Title: SDF4, Stromal cell derived factor 4, Canis lupus

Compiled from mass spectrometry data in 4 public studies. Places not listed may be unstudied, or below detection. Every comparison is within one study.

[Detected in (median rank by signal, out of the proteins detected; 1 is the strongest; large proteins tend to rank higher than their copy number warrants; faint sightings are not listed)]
- cerebrospinal fluid; rank 500 of 1000 (1 study)
- endothelial colony-forming cells; rank 2600 of 7200 (1 study)

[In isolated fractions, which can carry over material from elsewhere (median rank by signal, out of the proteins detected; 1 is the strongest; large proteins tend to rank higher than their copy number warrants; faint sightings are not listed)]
- jejunum, mucus; rank 860 of 3500 (1 study)
- ileum, mucus; rank 860 of 3100 (1 study)

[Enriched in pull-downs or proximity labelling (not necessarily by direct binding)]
- claudin 10b pull-down vs GFP alone — anti-GFP pull-downs from MDCK-C7 cells expressing tagged human claudins or GFP — 10-fold (n=4)
- claudin 12 pull-down vs GFP alone — anti-GFP pull-downs from MDCK-C7 cells expressing tagged human claudins or GFP — 2.4-fold (n=4)
- claudin 15 pull-down vs GFP alone — anti-GFP pull-downs from MDCK-C7 cells expressing tagged human claudins or GFP — 3.5-fold (n=4)
- claudin 5 pull-down vs GFP alone — anti-GFP pull-downs from MDCK-C7 cells expressing tagged human claudins or GFP — 2-fold (n=4)